**ML1 (Protein MEI2-like 1), Arabidopsis thaliana**

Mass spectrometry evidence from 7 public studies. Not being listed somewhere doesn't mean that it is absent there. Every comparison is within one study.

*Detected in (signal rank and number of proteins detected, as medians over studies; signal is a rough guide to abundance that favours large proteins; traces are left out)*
• seedling [no. 3300 of 6800 (1 study)]
• root [no. 5200 of 7800 (2 studies, 5100 to 5300)]

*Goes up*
• carbon starvation vs control with carbon, in atg8 nine-gene mutant, in Arabidopsis thaliana plants: 1.7-fold (n=4)

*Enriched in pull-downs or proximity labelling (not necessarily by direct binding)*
• AtGRP7 RNA-bait pull-down vs empty beads, in pull-downs with beads from nucleoplasmic protein extract of Arabidopsis thaliana: 4.1-fold (n=4)
• GFP-AGO1 pull-down vs Col-0 (no GFP) control pull-down, both after 1 h at 37°C, in anti-GFP pull-downs from Arabidopsis thaliana seedlings: quantified only in GFP-AGO1 bait (n=4)
• AtGRP7 RNA bait pull-down vs empty beads, in AtGRP7 RNA-bait pull-downs from nuclear protein extract of Arabidopsis thaliana seedlings vs empty-bead pull-downs from nuclear protein extract of Arabidopsis thaliana seedlings: quantified only in AtGRP7 RNA bait (n=4)

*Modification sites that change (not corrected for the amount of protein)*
• S433 phosphorylation (Q8W4I9): phosphate vs phosphate-starved, in Arabidopsis thaliana suspension cell cultures: 3.5-fold higher (n=4)
• S437 phosphorylation (Q8W4I9): phosphate vs phosphate-starved, in Arabidopsis thaliana suspension cell cultures: 4-fold higher (n=4)